# Homo sapiens Glutathione S-transferase kappa 1 (GSTK1) [Q9Y2Q3] (entries 1 to 283 of 1132)

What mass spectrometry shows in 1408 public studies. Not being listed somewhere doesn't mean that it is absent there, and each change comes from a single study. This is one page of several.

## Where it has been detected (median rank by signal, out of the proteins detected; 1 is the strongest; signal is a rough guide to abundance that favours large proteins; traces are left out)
jejunal enterocytes: no. 110 of 6200 (1 study)
liver metastasis: no. 190 of 7000 (1 study)
HepaRG cells: no. 110 of 2200 (3 studies, 88 to 160)
CD4+ CAR-T cells: no. 190 of 5100 (1 study)
QH cells: no. 160 of 3500 (1 study)
jejunal mucosa: no. 220 of 6400 (1 study)
memory T cells: no. 230 of 5500 (1 study)
CD4+CCR6+ T cells: no. 230 of 5000 (1 study)
peripheral blood AML blasts: no. 250 of 5500 (1 study)
proximal tubular epithelial cells: no. 270 of 6400 (1 study)
peripheral blood leukemia cells: no. 270 of 5600 (3 studies, 260 to 360)
regulatory T cells: no. 200 of 3100 (1 study)
liver spheroids: no. 220 of 3700 (2 studies, 210 to 220)
AML blasts: no. 280 of 5800 (2 studies, 220 to 340)
CD8+ T cell clones: no. 200 of 2800 (1 study)
N/TERT-1 keratinocytes: no. 310 of 6900 (1 study)
SK-BR-3 cells: no. 280 of 5600 (3 studies, 49 to 1500)
acute myeloid leukemia cells: no. 250 of 4300 (1 study)
MDA-MB-415 cells: no. 240 of 4000 (1 study)
NCI-H292 cells: no. 180 of 2000 (1 study)
hepatocyte-like cells: no. 220 of 3300 (1 study)
pancreatic ductal adenocarcinoma xenograft (Homo sapiens with Mus musculus): no. 210 of 2800 (1 study)
hepatocyte spheroids: no. 230 of 3200 (3 studies, 93 to 280)
patient-derived tumoroids: no. 330 of 6600 (1 study)
adrenal gland: no. 330 of 6300 (3 studies, 230 to 600)
prostate tumor orthograft (Homo sapiens with Mus musculus): no. 220 of 3000 (1 study)
mature monocyte-derived dendritic cells: no. 260 of 3800 (1 study)
leukemic stem/progenitor cells: no. 380 of 7800 (1 study)
LS180 cells: no. 460 of 11000 (1 study)
mature monocyte-derived dendritic cells (Homo sapiens with human herpesvirus 2): no. 280 of 3800 (1 study)
liver: no. 310 of 4700 (21 studies, middle half 230 to 620)
endometrium: no. 280 of 4000 (1 study)
ileal surface epithelium: no. 150 of 1100 (1 study)
induced hepatocytes: no. 350 of 5900 (1 study)
colon goblet cells: no. 380 of 6800 (1 study)
mature monocyte-derived dendritic cells (Homo sapiens with human herpesvirus 1): no. 290 of 3800 (1 study)
urothelial cells (Homo sapiens with BK polyomavirus): no. 410 of 7500 (1 study)
monocyte-derived mature dendritic cells: no. 300 of 3900 (1 study)
CD3+ T cells: no. 270 of 3100 (1 study)
occipital artery: no. 310 of 4200 (1 study)
conventional CD4+ T cells: no. 260 of 3000 (1 study)
skin organoid epidermis: no. 410 of 7100 (1 study)
iPSC-derived microglia: no. 340 of 4800 (4 studies, 260 to 590)
peripheral blood leukocytes: no. 320 of 4100 (1 study)
HCC1937 cells: no. 320 of 4100 (1 study)
mobilized peripheral blood CD34+ cells: no. 460 of 8300 (1 study)
renal proximal tubular epithelial cells (Homo sapiens with BK polyomavirus): no. 450 of 7500 (1 study)
prostate cancer organoids: no. 440 of 7100 (1 study)
monocyte-derived mature dendritic cells (Homo sapiens with Human alphaherpesvirus 1): no. 320 of 3900 (1 study)
left ventricle: no. 370 of 5000 (5 studies, 280 to 850)
valve interstitial cells: no. 450 of 7600 (1 study)
KMS-34 cells: no. 360 of 4700 (1 study)
primary hepatocytes: no. 380 of 4900 (3 studies, 220 to 380)
iPSC-derived midbrain progenitor cells: no. 440 of 6700 (1 study)
kidney tubulointerstitium: no. 450 of 6800 (1 study)
monocyte-derived mature dendritic cells (Homo sapiens with Human alphaherpesvirus 2): no. 340 of 3900 (1 study)
SGBS preadipocytes: no. 290 of 2600 (1 study)
hepatocytes: no. 340 of 3500 (7 studies, 190 to 360)
hepatic progenitor cells: no. 340 of 3400 (1 study)
monocytes (Homo sapiens with Zika virus): no. 310 of 2800 (1 study)
bone marrow plasma cells: no. 410 of 4900 (2 studies, 150 to 660)
LS1034 cells: no. 520 of 7900 (1 study)
kidney: no. 300 of 2700 (10 studies, middle half 270 to 370)
naive T cells: no. 430 of 5400 (1 study)
left atrium: no. 430 of 5300 (1 study)
ovarian tumor: no. 500 of 7300 (3 studies, 490 to 800)
ileum: no. 350 of 3500 (1 study)
kidney cortex: no. 410 of 4600 (2 studies, 220 to 590)
RERF-LC-KJ cells: no. 340 of 3300 (1 study)
BxPC-3 cells: no. 350 of 3300 (3 studies, 350 to 1100)
heart left ventricle: no. 340 of 3100 (5 studies, 240 to 480)
interventricular septum: no. 460 of 5400 (1 study)
urothelial cells: no. 540 of 7500 (1 study)
monocyte-derived dendritic cells: no. 290 of 2100 (1 study)
AsPC-1 cells: no. 400 of 4000 (3 studies, 330 to 470)
CD4+ T cells: no. 460 of 5200 (4 studies, 360 to 820)
right atrium: no. 470 of 5200 (2 studies, 450 to 490)
renal proximal tubular epithelial cells: no. 560 of 7500 (1 study)
CD34+ hematopoietic stem/progenitor cells: no. 540 of 7000 (1 study)
microglia: no. 550 of 7200 (1 study)
2-cell embryo: no. 510 of 6100 (1 study)
CD8+ CAR-T cells: no. 520 of 6400 (1 study)
induced regulatory T cells: no. 390 of 3500 (1 study)
rectal cancer: no. 420 of 4000 (1 study)
transplanted colon organoids: no. 450 of 4700 (1 study)
monocytes: no. 360 of 2900 (4 studies, 270 to 610)
right atrial appendage: no. 420 of 3900 (1 study)
bronchoalveolar lavage fluid: no. 460 of 4600 (1 study)
SK-MEL-28 cells: no. 580 of 7000 (2 studies, 510 to 650)
temporal artery: no. 450 of 4200 (1 study)
macrophages: no. 420 of 3600 (2 studies, 420 to 430)
organotypic epidermis: no. 580 of 6700 (1 study)
MNT-1 cells: no. 540 of 5800 (2 studies, 320 to 760)
LS174T cells: no. 490 of 4700 (2 studies, 260 to 710)
pericytes: no. 580 of 6500 (1 study)
pancreatic duct-like organoids: no. 520 of 5200 (2 studies, 430 to 610)
monocyte-derived macrophages: no. 450 of 3900 (10 studies, middle half 310 to 580)
THP-1 macrophages (Homo sapiens with Vaccinia virus): no. 620 of 7200 (1 study)
bile duct: no. 500 of 4600 (1 study)
OCI-Ly1 cells: no. 660 of 7900 (1 study)
451Lu cells: no. 480 of 4000 (1 study)
breast tumor: no. 460 of 3700 (8 studies, middle half 390 to 490)
jejunal enteroids: no. 630 of 6700 (1 study)
lentoid bodies: no. 720 of 8700 (1 study)
NCI-H929 cells: no. 710 of 8500 (1 study)
C3A cells: no. 450 of 3400 (1 study)
osteoblasts: no. 650 of 7100 (1 study)
activated CD4+ T cells: no. 460 of 3400 (1 study)
HT-29 cells: no. 660 of 7100 (6 studies, 400 to 1300)
right ventricle myocardium: no. 400 of 2600 (1 study)
AML cells: no. 600 of 5800 (4 studies, 170 to 2100)
LGG275 astrocytoma cells: no. 580 of 5300 (1 study)
CD8+ T cells: no. 380 of 2400 (4 studies, 310 to 950)
H441 cells: no. 700 of 7600 (3 studies, 400 to 1000)
Huh7 cells (Homo sapiens with SARS coronavirus): no. 650 of 6500 (1 study)
BJ fibroblasts: no. 400 of 2500 (1 study)
duodenum: no. 300 of 1300 (2 studies, 280 to 310)
urinary bladder: no. 450 of 3100 (2 studies, 140 to 770)
germinal vesicle oocytes: no. 640 of 6000 (1 study)
gingival fibroblasts (Homo sapiens with Human alphaherpesvirus 1): no. 600 of 5200 (1 study)
peripheral blood mononuclear cells: no. 640 of 5900 (5 studies, 360 to 2600)
cultured adipocytes: no. 640 of 6000 (1 study)
BT-20 cells: no. 640 of 6000 (2 studies, 280 to 1000)
vertebra bone marrow: no. 610 of 5400 (1 study)
thyroid: no. 370 of 1900 (3 studies, 360 to 420)
platelets: no. 470 of 3100 (7 studies, 290 to 690)
cardiac organoids: no. 610 of 5200 (2 studies, 410 to 820)
colorectal cancer organoids: no. 580 of 4600 (4 studies, 410 to 980)
adrenal medulla: no. 420 of 2400 (1 study)
MDA-MB-468 cells: no. 640 of 5600 (5 studies, 470 to 970)
bone marrow stromal stem cells: no. 520 of 3700 (1 study)
bone marrow leukemic blasts: no. 400 of 2200 (1 study)
HFF-1 cells (Homo sapiens with Human betaherpesvirus 5): no. 620 of 5100 (1 study)
pancreatic tumor epithelium: no. 490 of 3200 (1 study)
SK-MEL-2 cells: no. 710 of 6600 (1 study)
placental villi: no. 500 of 3200 (1 study)
tumor-associated macrophages: no. 610 of 4700 (2 studies, 470 to 750)
left atrial appendage: no. 420 of 2200 (1 study)
mammary xenograft tumor (Homo sapiens with Mus musculus): no. 810 of 8100 (1 study)
head and neck squamous cell carcinoma tumor: no. 860 of 9200 (1 study)
MFM223 and MDA-MB-231 cells: no. 750 of 6900 (1 study)
pericytes (Homo sapiens with Severe acute respiratory syndrome coronavirus 2): no. 730 of 6500 (1 study)
colon: no. 600 of 4300 (9 studies, middle half 490 to 1000)
chronic lymphocytic leukemia cells: no. 570 of 3800 (3 studies, 420 to 1000)
craniopharyngioma: no. 550 of 3600 (1 study)
GAMG cells: no. 770 of 7000 (2 studies, 360 to 1200)
kidney tubular epithelial cells: no. 890 of 9200 (1 study)
melanoma: no. 800 of 7300 (3 studies, 580 to 950)
retinal pigment epithelium: no. 790 of 7100 (1 study)
SW1463 cells: no. 880 of 8600 (1 study)
NUGC-4 cells: no. 460 of 2300 (1 study)
OVSAHO cells: no. 670 of 5000 (1 study)
A-498 cells: no. 690 of 5300 (2 studies, 660 to 720)
ascending colon: no. 450 of 2300 (1 study)
pericytes (Homo sapiens with Human immunodeficiency virus 1 with Severe acute respiratory syndrome coronavirus 2): no. 770 of 6500 (1 study)
RCC4 cells: no. 760 of 6300 (1 study)
soleus muscle: no. 650 of 4700 (2 studies, 200 to 1100)
SiHa cells (Homo sapiens with Human papillomavirus type 16): no. 600 of 3900 (1 study)
intestinal organoid monolayers (Homo sapiens with microbial community): no. 760 of 6300 (1 study)
pancreatic tumor: no. 690 of 5100 (4 studies, 620 to 830)
pancreas: no. 650 of 4500 (5 studies, 420 to 830)
placental villi (Homo sapiens with Zika virus): no. 550 of 3200 (1 study)
blastocyst: no. 740 of 5800 (1 study)
astrocytes (Homo sapiens with Severe acute respiratory syndrome coronavirus 2): no. 730 of 5600 (1 study)
cancer-associated fibroblasts: no. 800 of 6700 (2 studies, 590 to 1000)
astrocytes (Homo sapiens with Human immunodeficiency virus 1 with Severe acute respiratory syndrome coronavirus 2): no. 730 of 5600 (1 study)
gastric cancer cell lines: no. 850 of 7500 (1 study)
HMy2.C1R cells: no. 860 of 7700 (1 study)
ML-2 cells: no. 750 of 5800 (1 study)
esophageal epithelium: no. 500 of 2500 (1 study)
small intestine epithelium: no. 300 of 890 (1 study)
intermediate monocytes: no. 640 of 4100 (1 study)
CD34+ bone marrow cells: no. 650 of 4100 (1 study)
cardiac microtissue: no. 580 of 3300 (1 study)
Calu-3 cells: no. 880 of 7400 (2 studies, 770 to 980)
WM239A cells: no. 860 of 7200 (1 study)
MM.1S cells: no. 760 of 5600 (8 studies, middle half 560 to 840)
RPMI-8226 cells: no. 710 of 4900 (3 studies, 690 to 1300)
blood platelets: no. 520 of 2600 (4 studies, 310 to 930)
low-grade serous ovarian carcinoma cell lines: no. 760 of 5500 (1 study)
HFFF-TERT fibroblasts (Homo sapiens with Human betaherpesvirus 5): no. 860 of 7000 (2 studies, 730 to 980)
skin tumor: no. 840 of 6500 (1 study)
honeycomb cyst airway: no. 620 of 3500 (1 study)
nasal epithelium ALI culture (Homo sapiens with Severe acute respiratory syndrome coronavirus 2): no. 680 of 4300 (1 study)
iPSC-derived macrophages: no. 700 of 4500 (4 studies, 400 to 870)
lymphoma cell lines: no. 1000 of 9100 (1 study)
pancreatic cancer cell lines: no. 620 of 3500 (1 study)
HaCaT cells: no. 510 of 2300 (10 studies, middle half 480 to 940)
SF188 cells: no. 560 of 2800 (1 study)
bone marrow: no. 660 of 3800 (2 studies, 370 to 940)
oocytes: no. 460 of 1900 (1 study)
colorectal tumor: no. 670 of 4000 (5 studies, 260 to 1100)
nasal epithelium ALI culture: no. 700 of 4300 (1 study)
hepatic stellate cells: no. 860 of 6400 (1 study)
bone marrow mesenchymal stem cells: no. 680 of 4000 (3 studies, 350 to 990)
enteroids: no. 860 of 6300 (1 study)
1321N1 cells: no. 1100 of 11000 (1 study)
gingival epithelial cells: no. 360 of 1100 (1 study)
U251 cells: no. 800 of 5400 (3 studies, 360 to 840)
PL-21 cells: no. 830 of 5700 (1 study)
bladder cancer cell lines: no. 760 of 4900 (1 study)
TEX cells: no. 900 of 6800 (1 study)
KURAMOCHI cells: no. 790 of 5100 (1 study)
gastric tumor tissue: no. 430 of 1500 (1 study)
decidua: no. 480 of 1900 (1 study)
cervical squamous cell carcinoma cells: no. 890 of 6300 (1 study)
VL-17A cells: no. 870 of 6100 (1 study)
BT-474 cells: no. 850 of 5800 (4 studies, 270 to 1200)
liver microtissues: no. 410 of 1300 (1 study)
left ventricle myocardium: no. 580 of 2700 (3 studies, 220 to 700)
OCI-AML2 cells: no. 810 of 5200 (2 studies, 640 to 990)
H460 cells: no. 780 of 4800 (2 studies, 480 to 1100)
kidney endothelial cells: no. 1000 of 8500 (1 study)
Ewing sarcoma xenograft tumors (Homo sapiens with Mus musculus): no. 840 of 5600 (1 study)
CuFi-5 cells: no. 690 of 3700 (1 study)
amniotic fluid cells: no. 590 of 2700 (1 study)
glioblastoma tumor: no. 640 of 3100 (1 study)
Expi293F cells: no. 670 of 3400 (1 study)
B cells: no. 620 of 2900 (3 studies, 320 to 1100)
HUVEC: no. 900 of 6000 (7 studies, 340 to 1300)
placenta: no. 460 of 1600 (3 studies, 440 to 580)
terminal ileum: no. 450 of 1500 (1 study)
circulating osteoprogenitor cells: no. 620 of 2900 (1 study)
EA.hy926 cells: no. 1000 of 7900 (2 studies, 860 to 1200)
breast: no. 760 of 4200 (4 studies, 410 to 1500)
adipocytes: no. 720 of 3700 (2 studies, 450 to 980)
THP-1 macrophages: no. 810 of 4800 (9 studies, middle half 590 to 1000)
H4 cells: no. 840 of 5100 (1 study)
dermal lymphatic endothelial cells: no. 800 of 4600 (1 study)
mesenchymal stem cells: no. 820 of 4800 (4 studies, 410 to 1300)
lung microvascular endothelial cells: no. 800 of 4600 (1 study)
liver endothelial cells: no. 1100 of 8400 (1 study)
lung endothelial cells: no. 1100 of 8500 (1 study)
A549 cells (Homo sapiens with Influenza A virus): no. 1000 of 7100 (4 studies, 930 to 1300)
bronchial epithelial cells: no. 810 of 4600 (2 studies, 550 to 1100)
SK-HEP-1 cells: no. 730 of 3600 (1 study)
BT40 cells: no. 820 of 4600 (1 study)
MV4-11 cells: no. 960 of 6300 (6 studies, 510 to 1300)
Kasumi-1 cells: no. 810 of 4500 (3 studies, 700 to 880)
blood outgrowth endothelial cells: no. 1100 of 8300 (1 study)
ABC-1 cells: no. 700 of 3300 (1 study)
skin-derived mast cells: no. 770 of 4100 (1 study)
iPSC-derived endothelial cells: no. 1000 of 6700 (1 study)
pelvis: no. 900 of 5400 (1 study)
Capan-2 cells: no. 600 of 2400 (3 studies, 360 to 760)
PEO1 cells: no. 970 of 6300 (1 study)
SW48 cells: no. 710 of 3400 (1 study)
myocardium: no. 650 of 2800 (1 study)
colon cancer cells: no. 960 of 6100 (1 study)
Huh7 cells (Homo sapiens with MERS coronavirus): no. 1000 of 6900 (1 study)
Huh7 cells: no. 1000 of 7000 (12 studies, middle half 910 to 1100)
A549 cells: no. 970 of 6200 (31 studies, middle half 820 to 1300)
lung tumor: no. 850 of 4700 (5 studies, 560 to 1100)
HFF-1 cells: no. 850 of 4700 (4 studies, 500 to 1300)
SNU-387 cells: no. 980 of 6300 (2 studies, 680 to 1300)
cardiac endothelial cells: no. 1100 of 8400 (1 study)
patient-derived glioblastoma cells: no. 790 of 4100 (1 study)
giant cell tumor of bone cells: no. 1000 of 7000 (1 study)
TT cells: no. 1100 of 8100 (1 study)
JJN-3 cells: no. 1100 of 8400 (1 study)
Hs 578T cells: no. 940 of 5600 (2 studies, 760 to 1100)
MDA-MB-231-LM2 cells: no. 940 of 5600 (1 study)
endothelial colony forming cells: no. 1100 of 8300 (1 study)
CaOV3 cells: no. 900 of 5000 (1 study)
iPSC-derived cardiomyocytes: no. 860 of 4600 (8 studies, middle half 510 to 1400)
MEL202 R625G-DEG cells: no. 1100 of 7900 (1 study)
KGN cells: no. 810 of 4100 (3 studies, 580 to 840)
keratinocytes: no. 810 of 4100 (6 studies, 400 to 1700)
EGI-1 cells: no. 970 of 5800 (1 study)
RH36 cells: no. 830 of 4300 (1 study)
Calu-3 cells (Homo sapiens with Severe acute respiratory syndrome coronavirus 2): no. 1100 of 7400 (4 studies, 800 to 1600)
MCF-7 cells: no. 870 of 4600 (32 studies, middle half 780 to 1400)
OCI-AML5 cells: no. 980 of 5900 (1 study)
oral squamous cell carcinoma: no. 860 of 4600 (1 study)
SK-N-SH cells: no. 740 of 3300 (1 study)
U-87 MG cells: no. 920 of 5200 (4 studies, 610 to 1500)
kidney organoids: no. 800 of 3800 (2 studies, 380 to 1200)
colon mucosa: no. 790 of 3700 (4 studies, 410 to 970)
SW480 cells: no. 1000 of 6500 (9 studies, middle half 840 to 1300)
THP-1 cells (Homo sapiens with Semliki Forest virus): no. 900 of 4900 (1 study)
kidney tubules: no. 910 of 5000 (1 study)
PNT1A cells: no. 950 of 5300 (1 study)
THP-1 cells (Homo sapiens with Mycobacterium marinum): no. 720 of 3100 (1 study)